Metabolites detected in well-fed whole Caenorhabditis elegans

Whole C. elegans fed ad libitum were extracted and profiled by capillary electrophoresis and liquid chromatography time-of-flight mass spectrometry. Together the two methods cover polar metabolites such as amino acids, sugar phosphates, organic acids and nucleotides, plus free fatty acids and some other lipids. These fed worms serve as the baseline for a study of how fasting shifts the worm from burning fat stores to starting autophagy.

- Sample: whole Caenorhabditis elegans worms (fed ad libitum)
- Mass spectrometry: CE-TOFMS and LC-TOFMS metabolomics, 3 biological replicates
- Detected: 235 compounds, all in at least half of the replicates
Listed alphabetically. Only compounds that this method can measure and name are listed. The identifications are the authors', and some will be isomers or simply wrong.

- 1-Methyladenosine
- 1-Pyrroline-5-carboxylic acid
- 2,6-Diaminopimelic acid
- 2-Arachidonoylglycerol
- 2-Hydroxy-4-methylvaleric acid
- 2-Hydroxybutyric acid
- 2-Hydroxyglutaric acid
- 2-Hydroxytetradecanoic acid
- 2-Oxoadipic acid
- 2-Oxoglutaric acid
- 2-Oxoisovaleric acid
- 2-Phosphoglyceric acid
- 3',5'-ADP
- 3-Aminoisobutyric acid
- 3-Hydroxybutyric acid
- 3-Hydroxyisovaleric acid
- 3-Hydroxypropionic acid
- 3-Phenylpropionic acid
- 3-Phosphoglyceric acid
- 3-Ureidopropionic acid
- 4-Guanidinobutyric acid
- 4-Hydroxybenzoic acid
- 5-Hydroxylysine
- 5-Hydroxytryptophan
- 5-Oxoproline
- 6-Phosphogluconic acid
- 7-Methylguanine
- Acetyl-CoA
- Acetylcholine
- Adenine
- Adenosine
- ADMA
- ADP
- Agmatine
- Alanine
- allo-Threonine
- Aminoacetone
- AMP
- Anthranilic acid
- Arachidic acid
- Arachidonic acid
- Arginine
- Ascorbic acid
- Asparagine
- Aspartic acid
- ATP
- Azelaic acid
- Behenic acid
- beta-Alanine
- beta-Alanyl-lysine
- Betaine
- Biotin
- Cadaverine
- CAR 16:0
- CAR 4:0
- CAR 5:0
- Carboxymethyllysine
- Carnitine
- CDP
- CDP-choline
- Cholesterol sulfate
- Choline
- cis-Aconitic acid
- Citraconic acid
- Citric acid
- Citrulline
- CMP
- CoA
- CTP
- Cystathionine
- Cysteine
- Cysteine-glutathione disulfide
- Cysteinesulfinic acid
- Cystine
- Cytidine
- Decanoic acid
- Deoxyguanosine
- Dihomo-gamma-linolenic acid
- Dihydrobiopterin
- Dihydroxyacetone phosphate
- EPA
- Erucic acid
- Ethanolamine
- FA 18:3
- FA 20:1
- FA 20:2
- FAD
- FMN
- Formiminoglutamic acid
- Fructose 1,6-bisphosphate
- Fructose 6-phosphate
- Fumaric acid
- GABA
- gamma-Butyrobetaine
- gamma-Glutamylcysteine
- GDP
- Gluconolactone
- Glucosamine 6-sulfate
- Glucose 1-phosphate
- Glucose 6-phosphate
- Glutamic acid
- Glutamine
- Glutaric acid
- Glutathione
- Glutathione disulfide
- Gly-Asp
- Gly-Gly
- Glyceric acid
- Glycerol
- Glycerol 3-phosphate
- Glycerophosphocholine
- Glycine
- GMP
- GTP
- Guanine
- Guanosine
- Heptanoic acid
- Hexanoic acid
- His-Glu
- Histidine
- Homocitrulline
- Homocysteine
- Homocysteinesulfinic acid
- Homoserine
- Homovanillic acid
- Hydroxyproline
- Hypotaurine
- Hypoxanthine
- IMP
- Inosine
- Isoleucine
- Kynurenine
- Lactic acid
- Lauric acid
- Leucine
- Linoleic acid
- Lysine
- Malic acid
- Methionine
- Methionine sulfoxide
- myo-Inositol 2-phosphate
- Myristic acid
- N-Acetylalanine
- N-Acetylglucosamine 1-phosphate
- N-Acetylglucosamine 6-phosphate
- N-Acetylhistidine
- N-Acetyllysine
- N-Acetylmethionine
- N-Acetylornithine
- N-Acetylputrescine
- N-Acetylserine
- N-Carbamoylaspartic acid
- N-Methylalanine
- N-Methylarginine
- N-Methylglutamic acid
- N1-Acetylspermidine
- N5-Ethylglutamine
- N6-Acetyllysine
- N6-Methyllysine
- N8-Acetylspermidine
- NAD+
- NADP+
- NADPH
- NAE 18:2
- Nicotinamide
- Nicotinic acid
- NMN
- O-Acetylcarnitine
- O-Acetylserine
- O-Phosphoserine
- Octanoic acid
- Oleic acid
- Ophthalmic acid
- Ornithine
- Palmitic acid
- Palmitoleic acid
- Palmitoylethanolamide
- Pantothenic acid
- PE 16:0_16:0
- Pentadecanoic acid
- Phenylalanine
- Phosphoenolpyruvic acid
- Phosphoethanolamine
- Phosphorylcholine
- Picolinic acid
- Pipecolic acid
- Proline
- Propionic acid
- Propionyl-CoA
- Prostaglandin B2
- PRPP
- Putrescine
- Pyridoxal
- Pyridoxamine 5'-phosphate
- Quinic acid
- Riboflavin
- Ribose 5-phosphate
- Ribulose 5-phosphate
- Ricinoleic acid
- S-Adenosylhomocysteine
- S-Adenosylmethionine
- S-Methylglutathione
- Saccharopine
- SDMA
- Sedoheptulose 7-phosphate
- Serine
- Spermidine
- Sphinganine
- Stearic acid
- Stearidonic acid
- Succinic acid
- Sulfotyrosine
- Thiamine
- Thiamine phosphate
- Thiazolidine-4-carboxylic acid
- Thr-Asp
- Threonine
- Tiglic acid
- trans-Glutaconic acid
- Tricosanoic acid
- Trimethylamine N-oxide
- Tryptophan
- Tyr-Arg
- Tyramine
- Tyrosine
- UDP
- UDP-glucuronic acid
- UMP
- Urea
- Uric acid
- Uridine
- Urocanic acid
- UTP
- Valine
- Xanthine

The list spans the worm's core metabolism: glycolytic and pentose phosphate intermediates, citric acid cycle acids, nucleotides and cofactors such as NAD+, FAD and CoA, amino acids, and a series of free fatty acids. Worms feed on bacteria, so part of what is measured in fed animals may come from food in the gut.